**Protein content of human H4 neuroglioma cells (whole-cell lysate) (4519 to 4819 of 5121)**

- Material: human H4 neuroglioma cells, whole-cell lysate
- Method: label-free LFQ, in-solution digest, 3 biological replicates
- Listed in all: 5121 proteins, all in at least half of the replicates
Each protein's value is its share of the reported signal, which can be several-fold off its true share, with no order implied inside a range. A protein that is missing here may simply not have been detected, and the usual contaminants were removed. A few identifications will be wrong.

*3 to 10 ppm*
AKAP11; APPL1; BAG4; CD99L2; CHD3; COMMD10; CRYZL1; CYTH3; ECHDC1; EFR3A; FN3KRP; FRMD8; GK/GK3; GSPT2; GTF2H2C/GTF2H2; INPP1; INTS6; KIF5C.
KRAS; LRCH2; MBD4; MDP1; METTL16; MYH11; NEDD4L; NUMB; OSTM1; PAM; PEX19; PLEKHA5; PPP4R3B; PRUNE1; PTPRF; QSER1; SELENOH; SETD1A.
SIPA1; SIRT6; SKA3; SP1; SYNC; TBP/TBPL2; TMEM120A; TMEM30A; TOM1L2; TRPM4; TUT1; UCKL1; WDR70; YBEY; YTHDF1.

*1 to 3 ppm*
ABCD4; ABHD5; ACBD6; ACTR8; ADGRL2; ALG12; ALG3; ALG9; AMPH; ANKRD11; ANKRD27; ARHGAP31; ARHGEF11; ARID1B; ARSD; ATL1; ATP11A; B4GALNT1; BAZ2A; BET1; BICD1; BLTP3B.
BMI1; BMP2K; BRAP; BSDC1; C1GALT1; C5orf24; C9orf78; CA12; CAAP1; CANT1; CAPS; CBLL1; CBX2; CCDC90B; CCN2; CD58; CD99; CDC26; CDCA2; CDKN2AIPNL; CEP55; CEP78.
CERCAM; CERS6; CHEK1; CIC; CIZ1; CLDND1; CNNM4; COA1; CRADD; CROT; CRYBG3; CWF19L2; D2HGDH; DAXX; DCAF11; DCAF13; DCAF8L2; DCK; DERL2; DHX34; DNAJB14; DOLPP1.
DPCD; DPH1; DTWD2; EDEM2; EGFL7; ENG; EOGT; ERCC4; EVI5L; EXTL3; F3; FAM107B; FBXL20/FBXL2; FUT8; GGT7; GNA12; GRK6; GRPEL2; HABP4; HEATR3; HEG1; HERC5.
HFE; HIF1AN; HOMER3; HS1BP3; HYCC1; IFIH1; IGF1R; IGFBP5; IKBKB; IL1RAP; ING5; INPP4A; INPP5K; ITM2B; KDM5A; KIAA1143; KIRREL1; KYAT3; LAYN; LGALSL; LGR4; LMBRD2.
LMCD1; LMF1; LRRC8D; LTV1; MCM3AP; MED29; MED31; MED7; METTL15; MICAL3; MLST8; MMP24OS; MMS22L; MRM1; MROH1; MRPS33; MTCL1; MTMR6; MTR; MUL1; MYD88; MYO10.
NAB2; NMRAL1; NOL8; NR2F2/NR2F1; NSD3; NSL1; NUF2; NUSAP1; OPTN; ORC5; ORMDL2/ORMDL1; PACC1; PBX1; PCDHGA3; PDLIM3; PIP5K1A; PITPNM1; PKP4; PLCB4; POLE; PRRC2B; PTCD1.
PTDSS2; PTPN9; QNG1; RAB5A; RABGAP1L; RANBP6; RANGRF; RASAL2; RB1CC1; RBCK1; RBFA; RBM5; REX1BD; RHBDF2; RIGI; RINT1; RIPOR1; RMND1; RNF113A; RNF181; RNF7; RPS6KB1.
RPUSD4; RSBN1L; RSL24D1; RSPRY1; RUNX1; RUNX2; SAMD1; SDHAF3; SDR39U1; SENP1; SEPTIN6; SETMAR; SH2D4A; SHARPIN; SIN3B; SIPA1L2; SIRT2; SIX4; SLC35A2; SNRNP27; SNRPB2; SPDL1.
SRGAP1; SRGAP2; ST3GAL4; ST7/ST7L; STEEP1; STK17A; STK38L; SUFU; SULF2; SYVN1; TAF10; TAF2; TAPT1; TBC1D24; THNSL1; TMEM115; TMEM161A; TMEM168; TMEM237; TMEM68; TMLHE; TNFRSF1A.
TOPBP1; TRAFD1; TRAPPC10; TRAPPC12; TRMT5; TRMU; TTC13; TTC19; TTC27; TTF1; UBASH3B; UBE2J1; UBL7; ULK3; UTP23; UVRAG; VARS2; VIPAS39; VPS26C; WDR41; WDR54; WDR7.
WDR81; WIPI1; XPO6; XPR1; XRCC4; ZBTB8OS; ZNF330; ZNF593.